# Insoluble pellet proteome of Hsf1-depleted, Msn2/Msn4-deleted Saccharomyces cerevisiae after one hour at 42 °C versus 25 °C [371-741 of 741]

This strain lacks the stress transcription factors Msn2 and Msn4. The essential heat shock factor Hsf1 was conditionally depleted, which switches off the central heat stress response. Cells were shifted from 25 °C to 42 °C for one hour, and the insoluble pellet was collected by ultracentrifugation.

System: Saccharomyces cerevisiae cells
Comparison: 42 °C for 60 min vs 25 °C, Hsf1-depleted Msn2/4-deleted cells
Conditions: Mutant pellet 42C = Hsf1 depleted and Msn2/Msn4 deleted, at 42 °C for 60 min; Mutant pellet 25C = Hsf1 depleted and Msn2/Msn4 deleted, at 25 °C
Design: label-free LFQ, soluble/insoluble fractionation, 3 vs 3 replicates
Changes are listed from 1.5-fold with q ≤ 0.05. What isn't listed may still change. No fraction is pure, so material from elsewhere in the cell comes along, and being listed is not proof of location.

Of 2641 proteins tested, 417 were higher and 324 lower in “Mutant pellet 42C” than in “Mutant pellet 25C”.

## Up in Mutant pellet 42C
COG6 (Conserved oligomeric Golgi complex subunit 6) [2.7x, q=0.02]
AAH1 (Adenine deaminase) [2.7x, q=0.002]
GPA2 (Guanine nucleotide-binding protein alpha-2 subunit) [2.6x, q=0.01]
DLD3 (D-2-hydroxyglutarate--pyruvate transhydrogenase DLD3) [2.6x, q=0.002]
RCK2 (Serine/threonine-protein kinase RCK2) [2.6x, q=0.03]
FDC1 (Ferulic acid decarboxylase 1) [2.6x, q=0.03]
YHR122W (MIP18 family protein YHR122W) [2.6x, q=0.03]
TAH11 (Cell division cycle protein CDT1) [2.6x, q=0.02]
BEM4 (GTPase-GDP dissociation stimulator BEM4) [2.6x, q=0.02]
YDR061W (Uncharacterized ABC transporter ATP-binding protein YDR061W) [2.6x, q=0.03]
YSA1 (ADP-ribose pyrophosphatase) [2.6x, q=0.04]
COG2 (Conserved oligomeric Golgi complex subunit 2) [2.5x, q=0.03]
CIS3 (Cell wall mannoprotein CIS3) [2.5x, q=0.01]
HSP26 (Heat shock protein 26) [2.5x, q=0.003]
PRE8 (Proteasome subunit alpha type-2) [2.5x, q=0.005]
QRI1 (UDP-N-acetylglucosamine pyrophosphorylase) [2.5x, q=0.006]
MLP1 (Protein MLP1) [2.5x, q=0.009]
ETT1 (Enhancer of translation termination 1) [2.5x, q=0.005]
KEL3 (Kelch repeat-containing protein 3) [2.5x, q=0.009]
DAP1 (Damage response protein 1) [2.5x, q=0.03]
NPT1 (Nicotinate phosphoribosyltransferase) [2.5x, q=0.003]
GPM1 (Phosphoglycerate mutase 1) [2.5x, q=0.001]
APS3 (AP-3 complex subunit sigma) [2.5x, q=0.05]
CCA1 (CCA tRNA nucleotidyltransferase, mitochondrial) [2.4x, q=0.04]
RNR2 (Ribonucleoside-diphosphate reductase small chain 1) [2.4x, q=0.006]
XPT1 (Xanthine phosphoribosyltransferase 1) [2.4x, q=0.05]
JSN1 (Protein JSN1) [2.4x, q=0.03]
DRE2 (Fe-S cluster assembly protein DRE2) [2.4x, q=0.01]
NAT3 (N-terminal acetyltransferase B complex catalytic subunit NAT3) [2.4x, q=0.03]
ARG3 (Ornithine carbamoyltransferase) [2.4x, q=0.03]
IOC2 (ISWI one complex protein 2) [2.4x, q=0.02]
CYC8 (General transcriptional corepressor CYC8) [2.4x, q=0.03]
EHD3 (Small ribosomal subunit protein mS47) [2.4x, q=0.03]
RNA1 (Ran GTPase-activating protein 1) [2.4x, q=0.006]
PYP1 (Polyol phosphate phosphatase PYP1) [2.4x, q=0.008]
IDI1 (Isopentenyl-diphosphate delta-isomerase) [2.4x, q=0.007]
YAR1 (Ankyrin repeat-containing protein YAR1) [2.4x, q=0.007]
TSR2 (Pre-rRNA-processing protein TSR2) [2.3x, q=0.01]
CCS1 (Superoxide dismutase 1 copper chaperone) [2.3x, q=0.01]
LTV1 (Protein LTV1) [2.3x, q=0.03]
RUP1 (UBA domain-containing protein RUP1) [2.3x, q=0.03]
CDC28 (Cyclin-dependent kinase 1) [2.3x, q=0.007]
RNH70 (RNA exonuclease 1) [2.3x, q=0.02]
AAT1 (Aspartate aminotransferase, mitochondrial) [2.3x, q=0.02]
DUN1 (DNA damage response protein kinase DUN1) [2.3x, q=0.03]
SHM2 (Serine hydroxymethyltransferase, cytosolic) [2.3x, q=0.003]
MCM3 (DNA replication licensing factor MCM3) [2.3x, q=0.02]
APL1 (AP-2 complex subunit beta) [2.3x, q=0.04]
MCM4 (DNA replication licensing factor MCM4) [2.3x, q=0.01]
GCV3 (Glycine cleavage system H protein, mitochondrial) [2.3x, q=0.03]
DCS1 (m7GpppX diphosphatase) [2.2x, q=0.04]
RUD3 (GRIP domain-containing protein RUD3) [2.2x, q=0.04]
HRI1 (Protein HRI1) [2.2x, q=0.007]
CMP2 (Serine/threonine-protein phosphatase 2B catalytic subunit A2) [2.2x, q=0.02]
YMR315W (Uncharacterized protein YMR315W) [2.2x, q=0.007]
ARG4 (Argininosuccinate lyase) [2.2x, q=0.02]
LSM5 (LSM complex subunit LSM5) [2.2x, q=0.03]
YJL055W (LOG family protein YJL055W) [2.2x, q=0.03]
EFB1 (Elongation factor 1-beta) [2.2x, q=0.008]
EMW1 (Essential for maintenance of the cell wall protein 1) [2.2x, q=0.007]
PUB1 (Nuclear and cytoplasmic polyadenylated RNA-binding protein PUB1) [2.2x, q=0.008]
PGI1 (Glucose-6-phosphate isomerase) [2.1x, q=0.003]
MAE1 (NAD-dependent malic enzyme, mitochondrial) [2.1x, q=0.004]
RAP1 (DNA-binding protein RAP1) [2.1x, q=0.01]
HMT1 (Protein arginine N-methyltransferase 1) [2.1x, q=0.005]
MET6 (5-methyltetrahydropteroyltriglutamate--homocysteine methyltransferase) [2.1x, q=0.003]
GLY1 (Low specificity L-threonine aldolase) [2.1x, q=0.003]
ARO4 (Phospho-2-dehydro-3-deoxyheptonate aldolase, tyrosine-inhibited) [2.1x, q=0.02]
DUG1 (Cys-Gly metallodipeptidase DUG1) [2.1x, q=0.005]
RXT2 (Transcriptional regulatory protein RXT2) [2.1x, q=0.03]
AVL9 (Late secretory pathway protein AVL9) [2.1x, q=0.05]
GDE1 (Glycerophosphocholine phosphodiesterase GDE1) [2.1x, q=0.02]
YPR148C (Uncharacterized protein YPR148C) [2.1x, q=0.03]
ACO2 (Homocitrate dehydratase, mitochondrial) [2.1x, q=0.02]
PAN5 (2-dehydropantoate 2-reductase) [2.1x, q=0.01]
SEC28 (Coatomer subunit epsilon) [2.1x, q=0.01]
SAM1 (S-adenosylmethionine synthase 1) [2.1x, q=0.006]
MRI1 (Methylthioribose-1-phosphate isomerase) [2.1x, q=0.03]
GPD2 (Glycerol-3-phosphate dehydrogenase [NAD(+)] 2, mitochondrial) [2.1x, q=0.02]
PGM1 (Phosphoglucomutase 1) [2.1x, q=0.05]
SEC14 (SEC14 cytosolic factor) [2x, q=0.005]
FSH3 (Family of serine hydrolases 3) [2x, q=0.03]
DAK1 (Dihydroxyacetone kinase 1) [2x, q=0.006]
YMR178W (Uncharacterized protein YMR178W) [2x, q=0.04]
PRE3 (Proteasome subunit beta type-1) [2x, q=0.01]
ARO1 (Pentafunctional AROM polypeptide) [2x, q=0.008]
ARC1 (tRNA-aminoacylation cofactor ARC1) [2x, q=0.009]
SER33 (D-3-phosphoglycerate dehydrogenase 2) [2x, q=0.02]
SPT15 (TATA-box-binding protein) [2x, q=0.02]
HGH1 (Protein HGH1) [2x, q=0.03]
CDC37 (Hsp90 co-chaperone Cdc37) [2x, q=0.02]
TPA1 (Prolyl 3,4-dihydroxylase TPA1) [2x, q=0.009]
BMH1 (Protein BMH1) [2x, q=0.003]
DBF2 (Cell cycle protein kinase DBF2) [2x, q=0.04]
TSA1 (Peroxiredoxin TSA1) [2x, q=0.007]
RKM4 (Ribosomal lysine N-methyltransferase 4) [2x, q=0.04]
PUS1 (tRNA pseudouridine synthase 1) [2x, q=0.04]
EDC3 (Enhancer of mRNA-decapping protein 3) [2x, q=0.02]
ADE57 (Bifunctional purine biosynthetic protein ADE5,7) [2x, q=0.008]
PAF1 (RNA polymerase II-associated protein 1) [2x, q=0.04]
CIT1 (Citrate synthase, mitochondrial) [2x, q=0.008]
DOA1 (Protein DOA1) [1.9x, q=0.02]
VPS33 (Vacuolar protein sorting-associated protein 33) [1.9x, q=0.04]
BZZ1 (Protein BZZ1) [1.9x, q=0.03]
ARA1 (D-arabinose dehydrogenase [NAD(P)+] heavy chain) [1.9x, q=0.02]
DED1 (ATP-dependent RNA helicase DED1) [1.9x, q=0.01]
CAP2 (F-actin-capping protein subunit beta) [1.9x, q=0.03]
EXO70 (Exocyst complex component EXO70) [1.9x, q=0.02]
LSC2 (Succinate--CoA ligase [ADP-forming] subunit beta, mitochondrial) [1.9x, q=0.03]
PSE1 (Importin subunit beta-3) [1.9x, q=0.03]
TRP2 (Anthranilate synthase component 1) [1.9x, q=0.02]
ADH1 (Alcohol dehydrogenase 1) [1.9x, q=0.004]
RVS161 (Reduced viability upon starvation protein 161) [1.9x, q=0.008]
ENO2 (Enolase 2) [1.9x, q=0.006]
BUR6 (Negative cofactor 2 complex subunit alpha) [1.9x, q=0.05]
TEF4 (Elongation factor 1-gamma 2) [1.9x, q=0.005]
PUP2 (Proteasome subunit alpha type-5) [1.9x, q=0.01]
RNR4 (Ribonucleoside-diphosphate reductase small chain 2) [1.9x, q=0.01]
PRE5 (Proteasome subunit alpha type-6) [1.9x, q=0.007]
MCM6 (DNA replication licensing factor MCM6) [1.9x, q=0.05]
GUK1 (Guanylate kinase) [1.9x, q=0.009]
PDC1 (Pyruvate decarboxylase isozyme 1) [1.8x, q=0.01]
PRD1 (Saccharolysin) [1.8x, q=0.03]
PRE2 (Proteasome subunit beta type-5) [1.8x, q=0.02]
FUR1 (Uracil phosphoribosyltransferase) [1.8x, q=0.01]
RPN13 (26S proteasome regulatory subunit RPN13) [1.8x, q=0.02]
RPN10 (26S proteasome regulatory subunit RPN10) [1.8x, q=0.05]
GPD1 (Glycerol-3-phosphate dehydrogenase [NAD(+)] 1) [1.8x, q=0.01]
YEF3 (Elongation factor 3A) [1.8x, q=0.005]
BUD6 (Bud site selection protein 6) [1.8x, q=0.05]
LHP1 (La protein homolog) [1.8x, q=0.05]
LEU1 (3-isopropylmalate dehydratase) [1.8x, q=0.02]
ADE16 (Bifunctional purine biosynthesis protein ADE16) [1.8x, q=0.01]
NMA111 (Pro-apoptotic serine protease NMA111) [1.8x, q=0.04]
YPR1 (Aldehyde reductase YPR1) [1.8x, q=0.05]
GLN1 (Glutamine synthetase) [1.8x, q=0.01]
GGA2 (ADP-ribosylation factor-binding protein GGA2) [1.8x, q=0.02]
CAP1 (F-actin-capping protein subunit alpha) [1.8x, q=0.03]
RPM2 (Ribonuclease P protein component, mitochondrial) [1.8x, q=0.05]
ADE12 (Adenylosuccinate synthetase) [1.8x, q=0.03]
CYS3 (Cystathionine gamma-lyase) [1.8x, q=0.02]
GND1 (6-phosphogluconate dehydrogenase, decarboxylating 1) [1.8x, q=0.007]
RFA1 (Replication factor A protein 1) [1.8x, q=0.03]
TOS1 (Probable circularly permuted 1,3-beta-glucanase TOS1) [1.7x, q=0.04]
RPN12 (26S proteasome regulatory subunit RPN12) [1.7x, q=0.04]
ARO8 (Aromatic/aminoadipate aminotransferase 1) [1.7x, q=0.01]
SRO9 (RNA-binding protein SRO9) [1.7x, q=0.02]
LYS9 (Saccharopine dehydrogenase [NADP(+), L-glutamate-forming]) [1.7x, q=0.03]
HXK2 (Hexokinase-2) [1.7x, q=0.04]
SAC6 (Fimbrin) [1.7x, q=0.05]
NPA3 (GPN-loop GTPase 1) [1.7x, q=0.04]
RPN8 (26S proteasome regulatory subunit RPN8) [1.7x, q=0.03]
KAP123 (Importin subunit beta-4) [1.7x, q=0.03]
UBA1 (Ubiquitin-activating enzyme E1 1) [1.7x, q=0.01]
CDC19 (Pyruvate kinase 1) [1.7x, q=0.006]
TPI1 (Triosephosphate isomerase) [1.7x, q=0.01]
CAB2 (Phosphopantothenate--cysteine ligase CAB2) [1.7x, q=0.05]
TAL1 (Transaldolase) [1.7x, q=0.02]
HSP104 (Heat shock protein 104) [1.7x, q=0.04]
DNM1 (Dynamin-related protein DNM1) [1.7x, q=0.04]
PFK1 (ATP-dependent 6-phosphofructokinase subunit alpha) [1.7x, q=0.008]
SPE3 (Spermidine synthase SPE3) [1.7x, q=0.04]
SFA1 (S-(hydroxymethyl)glutathione dehydrogenase) [1.7x, q=0.02]
ARG8 (Acetylornithine aminotransferase, mitochondrial) [1.6x, q=0.05]
FUM1 (Fumarate hydratase, mitochondrial) [1.6x, q=0.02]
CMD1 (Calmodulin) [1.6x, q=0.04]
PUP1 (Proteasome subunit beta type-2) [1.6x, q=0.03]
VMA2 (V-type proton ATPase subunit B) [1.6x, q=0.008]
TRP5 (Tryptophan synthase) [1.6x, q=0.02]
MYO5 (Myosin-5) [1.6x, q=0.04]
GCN20 (Protein GCN20) [1.6x, q=0.03]
RPN5 (26S proteasome regulatory subunit RPN5) [1.6x, q=0.03]
TDH3 (Glyceraldehyde-3-phosphate dehydrogenase 3) [1.6x, q=0.04]
IDH2 (Isocitrate dehydrogenase [NAD] subunit 2, mitochondrial) [1.6x, q=0.05]
SHS1 (Seventh homolog of septin 1) [1.6x, q=0.04]
LOS1 (Exportin-T) [1.6x, q=0.05]
RPT3 (26S proteasome regulatory subunit 6B homolog) [1.6x, q=0.05]
GDH1 (NADP-specific glutamate dehydrogenase 1) [1.6x, q=0.03]
ARC35 (Actin-related protein 2/3 complex subunit 2) [1.6x, q=0.05]
YMR226C (NADP-dependent 3-hydroxy acid dehydrogenase) [1.6x, q=0.04]
ASN1 (Asparagine synthetase [glutamine-hydrolyzing] 1) [1.6x, q=0.03]
FBA1 (Fructose-bisphosphate aldolase) [1.6x, q=0.03]
SEC26 (Coatomer subunit beta) [1.6x, q=0.04]
PFK2 (ATP-dependent 6-phosphofructokinase subunit beta) [1.6x, q=0.03]
TRR1 (Thioredoxin reductase 1) [1.6x, q=0.03]
KRS1 (Lysine--tRNA ligase, cytoplasmic) [1.6x, q=0.05]
HSP82 (ATP-dependent molecular chaperone HSP82) [1.6x, q=0.05]
SCL1 (Proteasome subunit alpha type-1) [1.6x, q=0.05]
LSG1 (Large subunit GTPase 1) [1.6x, q=0.05]
ARG1 (Argininosuccinate synthase) [1.5x, q=0.03]
PIL1 (Sphingolipid long chain base-responsive protein PIL1) [1.5x, q=0.02]
HOM2 (Aspartate-semialdehyde dehydrogenase) [1.5x, q=0.04]
VMA4 (V-type proton ATPase subunit E) [1.5x, q=0.03]
PRS5 (Ribose-phosphate pyrophosphokinase 5) [1.5x, q=0.03]
BAT2 (Branched-chain-amino-acid aminotransferase, cytosolic) [1.5x, q=0.05]
MRN1 (RNA-binding protein MRN1) [1.5x, q=0.05]
NEW1 ([NU+] prion formation protein 1) [1.5x, q=0.02]
RVB1 (RuvB-like protein 1) [1.5x, q=0.05]
COP1 (Coatomer subunit alpha) [1.5x, q=0.04]
FRS1 (Phenylalanine--tRNA ligase beta subunit) [1.5x, q=0.03]
ILV2 (Acetolactate synthase catalytic subunit, mitochondrial) [1.5x, q=0.02]

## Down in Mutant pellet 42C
SLA1 (Actin cytoskeleton-regulatory complex protein SLA1) [2.2x, q=0.008]
RPS11B/RPS11A (Small ribosomal subunit protein uS17B) [2.2x, q=0.003]
CIC1 (Proteasome-interacting protein CIC1) [2.2x, q=0.005]
VSB1 (Vacuolar basic amino acid transporter VSB1) [2.2x, q=0.04]
RPL4A (Large ribosomal subunit protein uL4A) [2.2x, q=0.02]
UTP7 (U3 small nucleolar RNA-associated protein 7) [2.2x, q=0.02]
HCS1 (DNA polymerase alpha-associated DNA helicase A) [2.2x, q=0.005]
HTB1/HTB2 (Histone H2B.1) [2.2x, q=0.008]
BRX1 (Ribosome biogenesis protein BRX1) [2.2x, q=0.02]
MIC26 (MICOS subunit MIC26) [2.2x, q=0.02]
YCF1 (Metal resistance protein YCF1) [2.2x, q=0.01]
ATP5 (ATP synthase subunit 5, mitochondrial) [2.2x, q=0.007]
LCB2 (Serine palmitoyltransferase 2) [2.2x, q=0.01]
POM33 (Pore membrane protein of 33 kDa) [2.2x, q=0.03]
MNN2 (Alpha-1,2-mannosyltransferase MNN2) [2.2x, q=0.02]
UTP6 (U3 small nucleolar RNA-associated protein 6) [2.2x, q=0.03]
NUP157 (Nucleoporin NUP157) [2.2x, q=0.02]
RPL16B (Large ribosomal subunit protein uL13B) [2.2x, q=0.02]
RPL24B (Large ribosomal subunit protein eL24B) [2.2x, q=0.01]
SSS1 (Protein transport protein SSS1) [2.1x, q=0.02]
CDS1 (Phosphatidate cytidylyltransferase) [2.1x, q=0.02]
ERG3 (Delta(7)-sterol 5(6)-desaturase ERG3) [2.1x, q=0.02]
MRPL13 (Large ribosomal subunit protein mL50) [2.1x, q=0.02]
LYP1 (Lysine-specific permease) [2.1x, q=0.05]
NCS6 (Cytoplasmic tRNA 2-thiolation protein 1) [2.1x, q=0.03]
RPL33B (Large ribosomal subunit protein eL33B) [2.1x, q=0.005]
RPL21A (Large ribosomal subunit protein eL21A) [2.1x, q=0.003]
DRS2 (Phospholipid-transporting ATPase DRS2) [2.1x, q=0.02]
CYT1 (Cytochrome c1, heme protein, mitochondrial) [2.1x, q=0.02]
PHO90 (Low-affinity phosphate transporter PHO90) [2.1x, q=0.02]
MRPL51 (Large ribosomal subunit protein mL43) [2.1x, q=0.03]
NUP170 (Nucleoporin NUP170) [2.1x, q=0.01]
RPL31A (Large ribosomal subunit protein eL31A) [2.1x, q=0.01]
ANT1 (Peroxisomal adenine nucleotide transporter 1) [2.1x, q=0.05]
TFA2 (Transcription initiation factor IIE subunit beta) [2.1x, q=0.02]
PHB1 (Prohibitin-1) [2.1x, q=0.04]
RPP1B (Large ribosomal subunit protein P1B) [2.1x, q=0.03]
PET8 (Putative mitochondrial carrier protein PET8) [2.1x, q=0.03]
PWP1 (Periodic tryptophan protein 1) [2.1x, q=0.007]
SEC11 (Signal peptidase complex catalytic subunit SEC11) [2.1x, q=0.02]
GOS1 (Golgi SNAP receptor complex member 1) [2.1x, q=0.009]
IMP4 (U3 small nucleolar ribonucleoprotein protein IMP4) [2.1x, q=0.02]
RPL43B/RPL43A (Large ribosomal subunit protein eL43B) [2.1x, q=0.02]
AZR1 (Azole resistance protein 1) [2x, q=0.04]
SRP40 (Suppressor protein SRP40) [2x, q=0.02]
OST1 (Dolichyl-diphosphooligosaccharide--protein glycosyltransferase subunit 1) [2x, q=0.03]
UBC13 (Ubiquitin-conjugating enzyme E2 13) [2x, q=0.04]
MRPL40 (Large ribosomal subunit protein uL24m) [2x, q=0.04]
KRR1 (KRR1 small subunit processome component) [2x, q=0.04]
RPS22B/RPS22A (Small ribosomal subunit protein uS8B) [2x, q=0.005]
RPL32 (Large ribosomal subunit protein eL32) [2x, q=0.05]
MRT4 (Ribosome assembly factor MRT4) [2x, q=0.005]
LRP1 (Exosome complex protein LRP1) [2x, q=0.03]
RPL11B/RPL11A (Large ribosomal subunit protein uL5B) [2x, q=0.02]
AVT1 (Vacuolar amino acid transporter 1) [2x, q=0.03]
WHI2 (Growth regulation protein) [2x, q=0.01]
FCF2 (rRNA-processing protein FCF2) [2x, q=0.04]
YCR087C-A (UPF0743 protein YCR087C-A) [2x, q=0.01]
EMC4 (ER membrane protein complex subunit 4) [2x, q=0.03]
YRA1 (RNA annealing protein YRA1) [2x, q=0.02]
RPP2B (Large ribosomal subunit protein P2B) [2x, q=0.02]
CBR1 (NADH-cytochrome b5 reductase 1) [2x, q=0.007]
NUP53 (Nucleoporin NUP53) [2x, q=0.04]
ERG26 (Sterol-4-alpha-carboxylate 3-dehydrogenase ERG26, decarboxylating) [2x, q=0.03]
SBP1 (Single-stranded nucleic acid-binding protein) [2x, q=0.03]
NUP116 (Nucleoporin NUP116/NSP116) [2x, q=0.02]
NVJ2 (Nucleus-vacuole junction protein 2) [2x, q=0.02]
DNF1 (Phospholipid-transporting ATPase DNF1) [2x, q=0.03]
FKS1 (1,3-beta-glucan synthase component FKS1) [2x, q=0.003]
NOP1 (rRNA 2'-O-methyltransferase fibrillarin) [2x, q=0.007]
SUI3 (Eukaryotic translation initiation factor 2 subunit beta) [2x, q=0.007]
PWP2 (Periodic tryptophan protein 2) [2x, q=0.05]
GGC1 (Mitochondrial GTP/GDP carrier protein 1) [2x, q=0.03]
RPS4B/RPS4A (Small ribosomal subunit protein eS4B) [2x, q=0.007]
CUE1 (Coupling of ubiquitin conjugation to ER degradation protein 1) [1.9x, q=0.03]
MNN5 (Alpha-1,2-mannosyltransferase MNN5) [1.9x, q=0.008]
SYH1 (SMY2 homolog 2) [1.9x, q=0.02]
PGA2 (Processing of GAS1 and ALP protein 2) [1.9x, q=0.01]
LEM3 (Phospholipid-transporting ATPase accessory subunit LEM3) [1.9x, q=0.02]
PMT1 (Dolichyl-phosphate-mannose--protein mannosyltransferase 1) [1.9x, q=0.007]
RPL25 (Large ribosomal subunit protein uL23) [1.9x, q=0.02]
RSA4 (Ribosome assembly protein 4) [1.9x, q=0.04]
NUC1 (Mitochondrial nuclease) [1.9x, q=0.02]
RPL12B/RPL12A (Large ribosomal subunit protein uL11B) [1.9x, q=0.004]
UBX2 (UBX domain-containing protein 2) [1.9x, q=0.04]
TIF6 (Eukaryotic translation initiation factor 6) [1.9x, q=0.03]
MIC19 (MICOS complex subunit MIC19) [1.9x, q=0.02]
GET1 (Golgi to ER traffic protein 1) [1.9x, q=0.03]
EMP24 (Endosomal protein P24B) [1.9x, q=0.02]
NOP12 (Nucleolar protein 12) [1.9x, q=0.02]
RPS29B (Small ribosomal subunit protein uS14B) [1.9x, q=0.04]
RPL2B/RPL2A (Large ribosomal subunit protein uL2B) [1.9x, q=0.005]
RPF1 (Ribosome production factor 1) [1.9x, q=0.04]
RPP2A (Large ribosomal subunit protein P2A) [1.9x, q=0.008]
CBF1 (Centromere-binding protein 1) [1.9x, q=0.05]
YME1 (Mitochondrial inner membrane i-AAA protease supercomplex subunit YME1) [1.9x, q=0.01]
UTP18 (U3 small nucleolar RNA-associated protein 18) [1.9x, q=0.02]
ALG9 (Alpha-1,2-mannosyltransferase ALG9) [1.9x, q=0.02]
DIP2 (U3 small nucleolar RNA-associated protein 12) [1.9x, q=0.01]
TCB3 (Tricalbin-3) [1.9x, q=0.03]
UTP14 (U3 small nucleolar RNA-associated protein 14) [1.9x, q=0.02]
SRM1 (Guanine nucleotide exchange factor SRM1) [1.9x, q=0.04]
RPS9B (Small ribosomal subunit protein uS4B) [1.9x, q=0.03]
NOP2 (25S rRNA (cytosine(2870)-C(5))-methyltransferase) [1.9x, q=0.02]
DAP2 (Dipeptidyl aminopeptidase B) [1.9x, q=0.05]
RPL27A/RPL27B (Large ribosomal subunit protein eL27A) [1.9x, q=0.04]
TMA16 (Translation machinery-associated protein 16) [1.9x, q=0.03]
HRP1 (Nuclear polyadenylated RNA-binding protein 4) [1.8x, q=0.05]
NSG1 (Protein NSG1) [1.8x, q=0.03]
YPR063C (Uncharacterized protein YPR063C) [1.8x, q=0.03]
MRPL1 (Large ribosomal subunit protein uL1m) [1.8x, q=0.04]
HMO1 (High mobility group protein 1) [1.8x, q=0.05]
AIM14 (Probable metalloreductase AIM14) [1.8x, q=0.04]
SEC63 (Protein translocation protein SEC63) [1.8x, q=0.008]
SOF1 (Protein SOF1) [1.8x, q=0.03]
SMF3 (Iron transporter SMF3) [1.8x, q=0.05]
NOP13 (Nucleolar protein 13) [1.8x, q=0.02]
RPS13 (Small ribosomal subunit protein uS15) [1.8x, q=0.05]
RDL1 (Thiosulfate:glutathione sulfurtransferase) [1.8x, q=0.03]
RPL3 (Large ribosomal subunit protein uL3) [1.8x, q=0.01]
PDR12 (ATP-dependent permease PDR12) [1.8x, q=0.02]
RRP9 (Ribosomal RNA-processing protein 9) [1.8x, q=0.02]
IMD4 (Inosine-5'-monophosphate dehydrogenase 4) [1.8x, q=0.03]
RPS1A (Small ribosomal subunit protein eS1A) [1.8x, q=0.03]
NOP14 (Nucleolar complex protein 14) [1.8x, q=0.03]
UTP10 (U3 small nucleolar RNA-associated protein 10) [1.8x, q=0.03]
ERP1 (Protein ERP1) [1.8x, q=0.03]
LAT1 (Dihydrolipoyllysine-residue acetyltransferase component of pyruvate dehydrogenase complex, mitochondrial) [1.8x, q=0.02]
AIM24 (Altered inheritance of mitochondria protein 24, mitochondrial) [1.8x, q=0.04]
BPT1 (Bile pigment transporter 1) [1.8x, q=0.05]
TIM11 (ATP synthase subunit e, mitochondrial) [1.7x, q=0.03]
NOP53 (Ribosome biogenesis protein NOP53) [1.7x, q=0.03]
RPL13A (Large ribosomal subunit protein eL13A) [1.7x, q=0.04]
TIF4632 (Eukaryotic initiation factor 4F subunit p130) [1.7x, q=0.05]
RPL9A (Large ribosomal subunit protein uL6A) [1.7x, q=0.02]
HXT7/HXT6 (High-affinity hexose transporter HXT7) [1.7x, q=0.009]
GAR1 (H/ACA ribonucleoprotein complex subunit GAR1) [1.7x, q=0.04]
CTR1 (Copper transport protein CTR1) [1.7x, q=0.05]
ATP15 (ATP synthase subunit epsilon, mitochondrial) [1.7x, q=0.02]
SNU13 (13 kDa ribonucleoprotein-associated protein) [1.7x, q=0.02]
ERG4 (Delta(24(24(1)))-sterol reductase ERG4) [1.7x, q=0.05]
UTP8 (U3 small nucleolar RNA-associated protein 8) [1.7x, q=0.02]
RPS5 (Small ribosomal subunit protein uS7) [1.7x, q=0.04]
ERG25 (C-4 methylsterol oxidase ERG25) [1.7x, q=0.02]
ERP2 (Protein ERP2) [1.7x, q=0.04]
NIC96 (Nucleoporin NIC96) [1.7x, q=0.03]
HAS1 (ATP-dependent RNA helicase HAS1) [1.7x, q=0.03]
MCR1 (NADH-cytochrome b5 reductase 2) [1.7x, q=0.03]
YNR065C (Uncharacterized membrane glycoprotein YNR065C) [1.6x, q=0.05]
ERG9 (Squalene synthase ERG9) [1.6x, q=0.02]
ERB1 (Ribosome biogenesis protein ERB1) [1.6x, q=0.04]
CRP1 (Cruciform DNA-recognizing protein 1) [1.6x, q=0.05]
KTR1 (Alpha-1,2 mannosyltransferase KTR1) [1.6x, q=0.02]
COX4 (Cytochrome c oxidase subunit 4, mitochondrial) [1.6x, q=0.02]
GAS3 (Probable 1,3-beta-glucanosyltransferase GAS3) [1.6x, q=0.04]
MPP10 (U3 small nucleolar RNA-associated protein MPP10) [1.6x, q=0.03]
ELO2 (Fatty acid elongase 2) [1.6x, q=0.03]
GAS1 (1,3-beta-glucanosyltransferase GAS1) [1.6x, q=0.01]
PET10 (Protein PET10) [1.6x, q=0.04]
RPS20 (Small ribosomal subunit protein uS10) [1.6x, q=0.03]
PMT4 (Dolichyl-phosphate-mannose--protein mannosyltransferase 4) [1.6x, q=0.04]
AAC1 (ADP,ATP carrier protein 1) [1.6x, q=0.02]
RPS7A (Small ribosomal subunit protein eS7A) [1.6x, q=0.04]
SUP35 (Eukaryotic peptide chain release factor GTP-binding subunit) [1.6x, q=0.03]
YTM1 (Ribosome biogenesis protein YTM1) [1.6x, q=0.05]
UTP13 (U3 small nucleolar RNA-associated protein 13) [1.5x, q=0.04]
NCP1 (NADPH--cytochrome P450 reductase) [1.5x, q=0.02]
NAN1 (NET1-associated nuclear protein 1) [1.5x, q=0.02]
RPS24B/RPS24A (Small ribosomal subunit protein eS24B) [1.5x, q=0.02]
KRE2 (Glycolipid 2-alpha-mannosyltransferase) [1.5x, q=0.03]